Title: Chlamydomonas reinhardtii CHLRE_03g206929v5, Peptidase M50 domain-containing protein

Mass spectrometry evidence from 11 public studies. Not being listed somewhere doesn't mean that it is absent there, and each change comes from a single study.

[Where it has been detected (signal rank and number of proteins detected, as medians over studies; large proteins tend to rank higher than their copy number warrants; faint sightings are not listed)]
  cultured cells [no. 1300 of 2600 (9 studies, middle half 990 to 1500)]

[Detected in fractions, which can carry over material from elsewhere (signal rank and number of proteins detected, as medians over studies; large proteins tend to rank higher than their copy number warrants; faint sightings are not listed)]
  thylakoids, BN-PAGE gel region [no. 130 of 820 (1 study)]

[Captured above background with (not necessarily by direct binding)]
  anti-HA pull-downs of plastid ribosomes (uL5c-HA) from Chlamydomonas reinhardtii CC-1690 cells vs anti-HA pull-downs from Chlamydomonas reinhardtii CC-1690 cells without HA-tagged protein; uL5c-HA pull-down vs untagged control, both after 180 min at 40 °C: quantified only in L5-HA 180 min heat (n=3)